## Phosphoinositide species in mouse white adipose tissue compared with liver

White adipose tissue and liver from perfused 8-week-old male C57BL/6J mice were compared. Phosphatidylinositol and its phosphorylated forms were extracted, methylated, and measured by supercritical fluid chromatography–tandem mass spectrometry, which separates the phosphate regioisomers. Adipose tissue is mostly stored triglyceride with relatively little membrane, whereas liver is a membrane-rich organ.

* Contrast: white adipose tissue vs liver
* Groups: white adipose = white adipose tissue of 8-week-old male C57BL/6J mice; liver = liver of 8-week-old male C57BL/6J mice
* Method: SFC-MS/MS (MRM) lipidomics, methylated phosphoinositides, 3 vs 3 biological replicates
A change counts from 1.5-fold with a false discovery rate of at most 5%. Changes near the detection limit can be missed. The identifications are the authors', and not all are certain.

Of 129 compounds tested, 1 was higher and 81 lower in “white adipose” than in “liver”.

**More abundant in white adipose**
* PI 34:2 | 22×, 3/3 agree

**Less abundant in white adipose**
* PIP2 34:2 | 37×, 3/3 agree
* PIP2(3,5) 34:2 | 28×, 3/3 agree
* PI 38:3 | 28×, 3/3 agree
* PI 40:5 | 27×, 2/2 agree
* PIP2(3,4) 40:6 | 21×, 3/3 agree
* PI 40:3 | 20×, 2/2 agree
* PIP2(4,5) 34:2 | 18×, 3/3 agree
* PIP2(4,5) 40:6 | 17×, 3/3 agree
* PIP2 36:2 | 17×, 3/3 agree
* PIP2(3,4) 40:3 | 16×, 3/3 agree
* PIP2(3,4) 36:5 | 16×, 3/3 agree
* PIP2(3,4) 38:4 | 16×, 3/3 agree
* PIP2(3,4) 38:3 | 15×, 3/3 agree
* PI 40:6 | 15×, 3/3 agree
* PIP2(3,5) 40:6 | 15×, 3/3 agree
* PIP2(3,4) 38:2 | 14×, 3/3 agree
* PIP2(3,4) 40:4 | 14×, 3/3 agree
* PI 38:4 | 13×, 3/3 agree
* PIP2(3,4) 36:3 | 13×, 3/3 agree
* PIP2(3,5) 36:2 | 13×, 3/3 agree
* PIP2(4,5) 38:3 | 13×, 3/3 agree
* PIP2(4,5) 40:3 | 12×, 3/3 agree
* PIP2(3,5) 40:5 | 12×, 3/3 agree
* PIP2(4,5) 38:2 | 12×, 3/3 agree
* PIP2 34:1 | 12×, 3/3 agree
* PIP2(4,5) 40:4 | 12×, 3/3 agree
* PIP2(3,4) 38:6 | 11×, 3/3 agree
* PI 40:7 | 11×, 3/3 agree
* PIP2(3,4) 36:4 | 11×, 3/3 agree
* PIP2(3,5) 38:2 | 11×, 3/3 agree
* PIP2(3,4) 40:5 | 10×, 3/3 agree
* PIP3 36:4 | 9.5×, 2/2 agree
* PIP2(3,5) 40:4 | 8.8×, 3/3 agree
* PIP3 40:7 | 8.7×, 3/3 agree
* PIP 38:3 | 8.5×, 3/3 agree
* PIP2(3,5) 38:3 | 8.4×, 3/3 agree
* PIP2(4,5) 40:5 | 7.8×, 3/3 agree
* PI 38:5 | 7.7×, 3/3 agree
* PIP2(3,5) 36:4 | 7.7×, 3/3 agree
* PIP2(4,5) 38:4 | 7.5×, 3/3 agree
* PIP 38:4 | 7.4×, 3/3 agree
* PIP2(4,5) 36:3 | 7.1×, 3/3 agree
* PIP2(4,5) 38:6 | 7.1×, 3/3 agree
* PIP2(3,5) 40:3 | 7×, 3/3 agree
* PIP2(4,5) 36:5 | 7×, 3/3 agree
* PIP2(4,5) 34:1 | 6.9×, 3/3 agree
* PIP2(4,5) 40:7 | 6.8×, 3/3 agree
* PIP3 36:3 | 6.8×, 3/3 agree
* PIP2(4,5) 36:2 | 6.7×, 3/3 agree
* PIP2(4,5) 36:4 | 6.7×, 3/3 agree
* PIP2(3,5) 38:4 | 6.4×, 3/3 agree
* PIP 40:6 | 6.4×, 3/3 agree
* PIP2(3,5) 36:3 | 5.8×, 3/3 agree
* PIP2(3,5) 32:1 | 5.8×, 3/3 agree
* PIP2(3,5) 38:5 | 5.8×, 3/3 agree
* PIP2(3,5) 38:6 | 5.5×, 3/3 agree
* PIP3 40:6 | 5.4×, 3/3 agree
* PIP2 36:1 | 5.3×, 3/3 agree
* PIP 40:5 | 5×, 3/3 agree
* PI 38:6 | 5×, 3/3 agree
* PIP2(3,5) 36:1 | 5×, 3/3 agree
* PIP 38:5 | 4.7×, 3/3 agree
* PIP2(3,5) 34:1 | 4.7×, 3/3 agree
* PIP2(3,5) 36:0 | 4.6×, 3/3 agree
* PIP2(4,5) 38:5 | 4.5×, 3/3 agree
* PIP2(4,5) 36:1 | 4.4×, 3/3 agree
* PIP2(3,5) 36:5 | 4.3×, 3/3 agree
* PIP2(3,5) 40:7 | 4.3×, 3/3 agree
* PIP2 34:0 | 4.2×, 3/3 agree
* PIP2 32:1 | 4.1×, 3/3 agree
* PIP2(3,4) 38:5 | 3.9×, 3/3 agree
* PIP2(4,5) 32:1 | 3.7×, 3/3 agree
* PIP 38:6 | 3.6×, 3/3 agree
* PIP2(3,4) 36:6 | 3.5×, 3/3 agree
* PI 36:2 | 3.4×, 3/3 agree
* PIP 38:2 | 3.4×, 3/3 agree
* PIP 40:4 | 3.2×, 3/3 agree
* PIP3 38:4 | 3.1×, 3/3 agree
* PIP 36:4 | 3×, 3/3 agree
* PIP2(3,4) 40:7 | 2.8×, 3/3 agree
* PIP3 38:5 | 2.5×, 3/3 agree

PI 34:2 is higher in adipose tissue, consistent with its linoleate-rich fatty acid pool. Most PIP2 species and the long polyunsaturated PI species are many-fold lower, partly reflecting how little membrane fat tissue contains. Amounts of minor regioisomers such as PI(3,4)P2 are approximate.